Leng1 Leukocyte receptor cluster member 1 homolog in Mus musculus

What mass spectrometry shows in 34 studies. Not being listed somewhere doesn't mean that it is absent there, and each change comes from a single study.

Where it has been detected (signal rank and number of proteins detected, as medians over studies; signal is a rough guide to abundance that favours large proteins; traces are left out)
  induced regulatory T cells  rank 2100 of 3800 (1 study)
  retina  rank 2900 of 6100 (2 studies, 2100 to 3800)
  naive CD4+ T cells  rank 2900 of 4500 (1 study)
  CD8+ T cells  rank 4100 of 7100 (3 studies, 3600 to 5500)
  CD4+ T cells  rank 4200 of 7400 (3 studies, 3800 to 4300)
  glomerulus  rank 4000 of 6200 (2 studies, 3900 to 4200)
  embryonic fibroblasts  rank 4500 of 7300 (2 studies, 4000 to 4900)
  neural progenitor cells  rank 4200 of 6300 (1 study)
  lymph node T cells  rank 4600 of 7000 (1 study)
  microglia  rank 4800 of 7000 (1 study)
  spinal cord stem cell cultures  rank 5100 of 7700 (1 study)
  podocytes  rank 5100 of 7400 (1 study)
  brown adipose tissue  rank 5500 of 7900 (1 study)
  glomeruli  rank 6100 of 9700 (1 study)
  kidney glomerulus  rank 5900 of 8800 (1 study)

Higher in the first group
  chromatin purified by SPACE from 46C mouse embryonic stem cells | 2i + LIF medium vs serum + LIF medium | 1.8x (n=2)
  acid-extracted histone fraction of Hdac1/2-deleted mouse embryonic stem cells expressing HDAC1-FKBP12(F36V) | dTAG degrader (6 h) vs control | 6.4x (n=4)
  sorted male germ cells from mouse testis | early pachytene vs zygotene spermatocytes | 1.7x (n=3)
  spleen of C57BL/6J mice | 4 weeks vs 1 week of age | 1.6x (n=10)
  murine T cells | IRE1 knockout vs wild type | 1.8x (n=3)

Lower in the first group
  B cells purified from lymph nodes of adult C57BL/6 mice | anti-CD40 + IL-4 (40 h) vs naive | 1.7x (n=3)
  B cells purified from lymph nodes of adult C57BL/6 mice | anti-IgM (40 h) vs naive | 1.9x (n=3)
  B cells purified from lymph nodes of adult C57BL/6 mice | anti-IgM + anti-CD40 + IL-4 (40 h) vs naive | 1.5x (n=3)
  primary cortical neurons cultured from E16.5 C57BL/6 mouse embryos | NMDA-induced chemical LTD vs untreated | 1.8x (n=4)
  mouse EPP2 pancreatic cancer cells with doxycycline-induced Cas9 | Elp3 knockout vs control, both with 50 nM rapamycin | 1.9x (n=5)
  cultured primary mouse mast cells | IgE and IL-33 vs untreated | 2.2x (n=4)
  cultured primary mouse mast cells | IL-4 and IL-33 vs untreated | 1.5x (n=4)
  cultured primary mouse mast cells | IgE, IL-4 and IL-33 vs untreated | 1.6x (n=4)
  phagosomes isolated from RAW264.7 mouse macrophages | IFN-γ activation vs resting | 27x (n=3)

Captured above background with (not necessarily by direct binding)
  anti-HA pull-downs from mouse B3 pre-B cells | HA-IKZF1 wild-type pull-down vs control cells pull-down | quantified only in IKZF1 wild type (n=3)

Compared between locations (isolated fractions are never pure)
  Mus musculus | sorted mast cells vs total peritoneal exudate cells | 3.9x lower (n=6)
  Mus musculus | pDC vs cDC1 | 1.8x higher (n=4)

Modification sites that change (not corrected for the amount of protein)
  S59 phosphorylation (Q9DB98): mouse 3T3-L1 adipocytes differentiated in culture | insulin (100 nM, 10 min) vs no insulin, in control cells | 3.6x higher (n=6)
  S59 phosphorylation (Q9DB98): mouse 3T3-L1 adipocytes differentiated in culture | insulin (100 nM, 10 min) vs no insulin, in TNF-treated cells | 2.4x higher (n=4)
  S59 phosphorylation (Q9DB98): mouse 3T3-L1 adipocytes differentiated in culture | insulin (100 nM, 10 min) vs no insulin, in MPQ-treated cells | 4.5x higher (n=4)
  S59 phosphorylation (Q9DB98): mouse 3T3-L1 adipocytes differentiated in culture | insulin (100 nM, 10 min) vs no insulin, in antimycin A-treated cells | 3.3x higher (n=4)